# Mouse cerebrospinal fluid metabolites 24 hours after methotrexate versus untreated

Adult CD-1 mice of both sexes received a single 75 mg/kg injection of methotrexate, and cerebrospinal fluid was collected from the cisterna magna 24 hours later for comparison with fluid from untreated mice. Methotrexate is a folate antagonist that inhibits dihydrofolate reductase; it is used in chemotherapy and can harm the central nervous system, partly through oxidative stress. Free thiols were trapped with Ellman's reagent during extraction so that reduced and oxidized glutathione could be measured separately.

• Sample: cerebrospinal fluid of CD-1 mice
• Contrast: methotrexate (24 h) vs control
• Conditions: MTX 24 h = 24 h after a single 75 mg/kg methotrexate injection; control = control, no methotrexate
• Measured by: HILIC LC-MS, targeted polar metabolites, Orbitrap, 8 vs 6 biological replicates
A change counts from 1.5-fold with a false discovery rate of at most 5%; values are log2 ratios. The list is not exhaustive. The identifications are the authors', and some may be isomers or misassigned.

Of 101 compounds compared, 1 was higher and 2 lower in “MTX 24 h” than in “control”.

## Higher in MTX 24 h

| Metabolite | Log2 ratio | Replicates agreeing |
| --- | --- | --- |
| Glutathione disulfide | +2.4 | 8/8 |

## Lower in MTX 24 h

| Compound | Log2 ratio | Replicates agreeing |
| --- | --- | --- |
| Nicotinamide | -1.4 | 8/8 |
| Glutathione | -0.7 | 8/8 |

Oxidized glutathione (glutathione disulfide) rises while reduced glutathione falls, a shift of the glutathione pool toward its oxidized form that points to oxidative stress in the fluid around the brain. Nicotinamide, a precursor of NAD, also decreases.